**ORC4 Origin recognition complex subunit 4 in Homo sapiens (entries 1 to 198 of 397)**

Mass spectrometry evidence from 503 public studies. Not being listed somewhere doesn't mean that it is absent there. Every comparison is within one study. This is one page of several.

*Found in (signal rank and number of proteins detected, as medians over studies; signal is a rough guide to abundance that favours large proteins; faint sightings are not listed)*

  OECM-1 cells: #1100 of 6700 (1 study)
  HEK293 Flp-In cells: #1400 of 8400 (1 study)
  Flp-In T-REx 293 cells: #1500 of 8300 (1 study)
  D283 Med cells: #2200 of 9600 (1 study)
  soleus muscle: #1700 of 5800 (1 study)
  iPS cells: #1400 of 3800 (4 studies, 1400 to 2100)
  HPAC cells: #1900 of 6100 (1 study)
  iPSC-derived cardiac cells: #2000 of 6800 (1 study)
  NCI-H929 cells: #2300 of 8500 (1 study)
  KYSE-270 cells: #2200 of 8300 (1 study)
  germinal vesicle oocytes: #2000 of 6000 (1 study)
  stem cell-derived cerebral organoids: #1900 of 5600 (1 study)
  A549-hACE2 cells (Homo sapiens with Severe acute respiratory syndrome coronavirus 2): #2200 of 6700 (1 study)
  induced pluripotent stem cells: #2300 of 7500 (16 studies, middle half 1800 to 2800)
  A549-hACE2 cells: #2200 of 6700 (1 study)
  Flp-In 293 cells: #2400 of 7700 (1 study)
  low-grade serous ovarian cancer cells: #1600 of 3400 (1 study)
  hESC-derived organoids: #2300 of 7200 (1 study)
  cancer cell lines: #2300 of 6900 (2 studies, 2000 to 2500)
  cervical squamous cell carcinoma cells: #2200 of 6300 (1 study)
  COR-L24 cells: #2600 of 8500 (1 study)
  Huh7 cells (Homo sapiens with MERS coronavirus): #2400 of 6900 (1 study)
  SU.86.86 cells: #2500 of 7900 (1 study)
  giant cell tumor of bone cells: #2400 of 7000 (1 study)
  SW480 cells: #2500 of 7400 (6 studies, 2200 to 4100)
  pancreatic cancer cells: #2300 of 6300 (3 studies, 1600 to 3600)
  neural stem cells: #2700 of 8400 (2 studies, 2400 to 2900)
  testis: #2200 of 5700 (1 study)
  OCI-Ly1 cells: #2600 of 7900 (1 study)
  1321N1 cells: #3100 of 11000 (1 study)
  SNU-C5 cells (Homo sapiens with Escherichia coli): #2900 of 9100 (1 study)
  A549 cells (Homo sapiens with Simian adenovirus Y25 with Severe acute respiratory syndrome coronavirus 2): #2400 of 6400 (1 study)
  Caco-2 cells: #2200 of 5200 (5 studies, 380 to 3300)
  NLF cells: #1800 of 3600 (1 study)
  2-cell embryo: #2400 of 6100 (1 study)
  lentoid bodies: #2900 of 8700 (1 study)
  OE33 cells: #2300 of 5500 (1 study)
  HT-1080 cells: #2900 of 8200 (3 studies, 2200 to 3600)
  293T cells (Homo sapiens with Severe acute respiratory syndrome coronavirus 2): #2800 of 7600 (1 study)
  DLD-1 cells: #3000 of 8900 (3 studies, 2500 to 4600)
  MEG-01 cells: #2700 of 7400 (1 study)
  293T cells: #2800 of 7600 (1 study)
  HK-2 cells: #2200 of 4600 (2 studies, 2000 to 2300)
  blastocyst: #2400 of 5800 (1 study)
  osteosarcoma cells: #2700 of 7100 (1 study)
  NCI-H660 cells: #3100 of 9500 (1 study)
  LM3 cells: #2300 of 5300 (1 study)
  JJN-3 cells: #3000 of 8400 (1 study)
  HMy2.C1R cells: #2900 of 7700 (1 study)
  MDA-MB-468 cells: #2700 of 6700 (3 studies, 2500 to 3700)
  Huh7 cells (Homo sapiens with Severe acute respiratory syndrome coronavirus 2): #2900 of 7600 (1 study)
  NALM-6 cells: #3000 of 8100 (1 study)
  SNU-C5 cells: #2900 of 8000 (1 study)
  A549 cells (Homo sapiens with Human adenovirus C serotype 5): #2500 of 5600 (1 study)
  trophectoderm-like cells: #3100 of 8600 (1 study)
  T-REx-293 cells: #2800 of 7100 (2 studies, 2300 to 3200)
  gastric cancer cell lines: #2900 of 7500 (1 study)
  HEK293 cells: #2800 of 7100 (31 studies, middle half 2300 to 3700)
  VCaP cells: #2600 of 6300 (2 studies, 2300 to 3000)
  HAP1 cells: #2800 of 7100 (11 studies, middle half 2300 to 3300)
  BLM cells: #3000 of 7700 (1 study)
  SK-N-BE(2) cells (Homo sapiens with Human alphaherpesvirus 3): #2500 of 5600 (1 study)
  cultured cancer cells: #3100 of 8300 (1 study)
  NB1 cells: #3100 of 8300 (2 studies, 3000 to 3200)
  HCT116 cells: #2800 of 6700 (17 studies, middle half 2500 to 3200)
  LM2 cells: #2900 of 7400 (1 study)
  QBI-293 cells: #2800 of 7000 (1 study)
  SNU-423 cells: #2800 of 6600 (1 study)
  TIG-3 cells: #2800 of 6700 (1 study)
  AML cells: #2600 of 5700 (1 study)
  Ewing sarcoma xenograft tumors (Homo sapiens with Mus musculus): #2600 of 5600 (1 study)
  iPSC-derived neuronal cells: #3000 of 7600 (1 study)
  naive pluripotent stem cells: #2300 of 4300 (1 study)
  H460 cells: #2800 of 6500 (1 study)
  HL-60 cells: #2600 of 5700 (3 studies, 980 to 2700)
  NBL-S cells: #2200 of 3900 (1 study)
  Jurkat cells: #2800 of 6700 (12 studies, middle half 2500 to 3300)
  patient-derived tumoroids: #2800 of 6600 (1 study)
  Huh7 cells: #3000 of 7500 (8 studies, middle half 2800 to 3600)
  U2OS cells: #2800 of 6500 (14 studies, middle half 2400 to 3100)
  RKO cells: #3000 of 7100 (4 studies, 2400 to 4500)
  HepG2 cells: #3100 of 7800 (12 studies, middle half 2700 to 3400)
  glioma stem cells: #3000 of 7000 (3 studies, 2200 to 4000)
  HEK293T cells: #2700 of 5800 (33 studies, middle half 2200 to 3100)
  LNCaP AI cells: #3000 of 6700 (1 study)
  Hep3B2.1-7 cells: #2900 of 6600 (1 study)
  UT-7 cells: #2800 of 5900 (1 study)
  HCCLM3 cells: #2800 of 5800 (1 study)
  WaGa cells (Homo sapiens with Merkel cell polyomavirus): #2300 of 4200 (1 study)
  HaCaT cells: #3400 of 9000 (2 studies, 3300 to 3600)
  bladder cancer cell lines: #2500 of 4900 (1 study)
  JeKo-1 cells: #2700 of 5500 (1 study)
  memory T cells: #2700 of 5500 (1 study)
  iPSC-derived cardiomyocyte differentiation culture: #2400 of 4400 (1 study)
  embryonic stem cells: #3100 of 7200 (5 studies, 2300 to 3800)
  MCF-7 cells: #3000 of 6900 (15 studies, middle half 2400 to 3400)
  Merkel cell carcinoma xenograft tumor (Homo sapiens with Mus musculus): #3800 of 11000 (1 study)
  prostate cancer organoids: #3100 of 7100 (1 study)
  NT2-D1 cells: #2600 of 4800 (1 study)
  colorectal cancer organoids: #2900 of 6300 (2 studies, 2000 to 3900)
  colon cancer cells: #2900 of 6100 (1 study)
  SH-SY5Y cells: #3200 of 7500 (12 studies, middle half 2900 to 3600)
  MFM223 and MDA-MB-231 cells: #3100 of 6900 (1 study)
  BE(2)-C cells: #2700 of 5400 (2 studies, 1800 to 3700)
  K562 cells: #2900 of 6200 (19 studies, middle half 2400 to 3300)
  HEK293T cells (Homo sapiens with Severe acute respiratory syndrome coronavirus 2): #2700 of 5200 (1 study)
  HT-29 cells: #3400 of 8300 (4 studies, 2700 to 4700)
  OVCAR-3 cells: #3500 of 8700 (2 studies, 3400 to 3500)
  MOLM-13 cells: #2900 of 5800 (3 studies, 1300 to 3300)
  MIA PaCa-2 cells: #2900 of 6100 (9 studies, middle half 2900 to 3300)
  A2780 cells: #3300 of 7600 (2 studies, 3200 to 3400)
  A431 cells: #3400 of 8000 (2 studies, 2800 to 3900)
  A549 cells (Homo sapiens with Influenza A virus): #3200 of 7100 (4 studies, 2600 to 4200)
  Expi293F cells: #2200 of 3400 (1 study)
  HLE-B3 cells: #2600 of 4600 (1 study)
  KG-1 cells: #3000 of 6000 (1 study)
  CD4+ T cells: #3400 of 7700 (2 studies, 2800 to 3900)
  OV81.2 cells: #3200 of 7200 (1 study)
  AsPC-1 cells: #3100 of 6700 (1 study)
  A673 cells: #3000 of 5900 (2 studies, 2600 to 3400)
  SUM159PT cells: #3000 of 6000 (4 studies, 2700 to 3100)
  THP-1 macrophages: #3300 of 7100 (1 study)
  GAMG cells: #3200 of 7000 (2 studies, 3200 to 3300)
  pluripotent stem cells: #2900 of 5600 (1 study)
  GP2d cells: #3100 of 6200 (1 study)
  SK-MEL-147 cells: #3500 of 8000 (1 study)
  Ramos cells: #3200 of 6700 (2 studies, 2900 to 3500)
  mobilized peripheral blood CD34+ cells: #3600 of 8300 (1 study)
  A549-ACE2 cells: #3000 of 5700 (3 studies, 2600 to 3600)
  PANC-1 cells: #3300 of 7200 (4 studies, 2400 to 4400)
  THP-1 macrophages (Homo sapiens with Vaccinia virus): #3300 of 7200 (1 study)
  A549 cells: #3300 of 6900 (21 studies, middle half 2600 to 3800)
  fibroblasts (Homo sapiens with human cytomegalovirus): #3200 of 6600 (1 study)
  Panc 10.05 cells: #2900 of 5500 (1 study)
  SK-MEL-28 cells: #4100 of 11000 (1 study)
  UM-UC-3 cells: #2600 of 4100 (2 studies, 2100 to 3000)
  cerebral organoids: #3100 of 6100 (2 studies, 2700 to 3500)
  transplanted colon organoids: #3300 of 6700 (1 study)
  iPSC-derived neurons: #3400 of 7500 (4 studies, 1800 to 4600)
  1BR3-hTERT cells: #3400 of 7400 (1 study)
  NCI-H292 cells: #3100 of 6000 (1 study)
  LS1034 cells: #3500 of 7900 (1 study)
  THP-1 cells: #3100 of 6100 (7 studies, 1300 to 4000)
  SK-N-BE(2) cells: #3200 of 6600 (2 studies, 2900 to 3600)
  BT-474 cells: #3600 of 8000 (2 studies, 2900 to 4200)
  HEL92.1.7 cells: #3100 of 5800 (1 study)
  TT cells: #3600 of 8100 (1 study)
  Huh7 cells (Homo sapiens with SARS coronavirus): #3200 of 6500 (1 study)
  LS180 cells: #4200 of 11000 (1 study)
  NB4 cells: #3100 of 6000 (1 study)
  OPM-2 cells: #3600 of 8100 (1 study)
  SK-N-BE(2)-C cells: #2800 of 4700 (1 study)
  SW620 cells: #3300 of 6800 (3 studies, 3300 to 4100)
  iPSC-derived cardiomyocytes: #3200 of 6000 (3 studies, 1600 to 4200)
  fibroblasts (Homo sapiens with Human betaherpesvirus 5): #3400 of 6900 (1 study)
  embryoid bodies: #3500 of 7200 (1 study)
  Calu-3 cells (Homo sapiens with Severe acute respiratory syndrome coronavirus 2): #3500 of 7400 (3 studies, 2700 to 4000)
  renal proximal tubular epithelial cells (Homo sapiens with BK polyomavirus): #3600 of 7500 (1 study)
  EA.hy926 cells: #3700 of 7900 (2 studies, 3100 to 4300)
  KM12L4a cells: #3100 of 5600 (1 study)
  renal proximal tubular epithelial cells: #3600 of 7500 (1 study)
  iPSC-derived neural cells: #3800 of 8300 (1 study)
  cultured breast cell line: #3500 of 6900 (1 study)
  cancer-associated fibroblasts: #3300 of 6400 (1 study)
  A549-ACE2 cells (Homo sapiens with Severe acute respiratory syndrome coronavirus 2): #3100 of 5700 (3 studies, 2700 to 3600)
  neural progenitor cells: #3600 of 7300 (3 studies, 3300 to 3800)
  NCI-H2030 cells: #3400 of 6500 (2 studies, 3100 to 3600)
  MCF10A cells: #3600 of 7300 (4 studies, 2700 to 3700)
  OV231 cells: #3500 of 7200 (1 study)
  DAOY cells: #3200 of 5900 (2 studies, 2900 to 3600)
  lymphoma cell lines: #4000 of 9100 (1 study)
  LNCaP cells: #3700 of 7600 (2 studies, 3500 to 3800)
  SKOV3-IP1 cells: #3400 of 6300 (1 study)
  MOLT-4 cells: #3300 of 6100 (1 study)
  kidney: #3400 of 6400 (1 study)
  MDA-MB-231 cells: #3400 of 6400 (13 studies, middle half 3200 to 3700)
  ERα-CALUX cells: #2900 of 4700 (1 study)
  RS4;11 cells: #3300 of 5800 (1 study)
  WM239A cells: #3600 of 7200 (1 study)
  neutrophils: #3100 of 5000 (1 study)
  mammary xenograft tumor (Homo sapiens with Mus musculus): #3900 of 8100 (1 study)
  Calu-3 cells: #3700 of 7400 (2 studies, 3500 to 4000)
  leukemic stem/progenitor cells: #3800 of 7800 (1 study)
  HUVEC: #3900 of 7900 (2 studies, 3700 to 4000)
  U-937 cells: #3500 of 6400 (3 studies, 3200 to 3500)
  bone marrow mesenchymal stem cells: #3600 of 7100 (1 study)
  LP-1 cells: #3900 of 8100 (1 study)
  KM12SM cells: #3600 of 6700 (1 study)
  N/TERT keratinocytes: #3000 of 4700 (1 study)
  iPSC-derived midbrain progenitor cells: #3600 of 6700 (1 study)
  Kasumi-1 cells: #2900 of 4500 (3 studies, 2300 to 3100)
  HEL cells: #3300 of 5500 (1 study)
  OVCAR-8 cells: #3600 of 6600 (1 study)
  HMC3 cells: #4000 of 8100 (2 studies, 2400 to 5500)
  AC16 cells: #3600 of 6500 (2 studies, 3100 to 4000)
  placenta barrier model: #3800 of 7200 (1 study)
  LPS141 cells: #4000 of 8200 (1 study)
  Caco-2 cells (Homo sapiens with Severe acute respiratory syndrome coronavirus 2): #3200 of 5100 (4 studies, 2600 to 3400)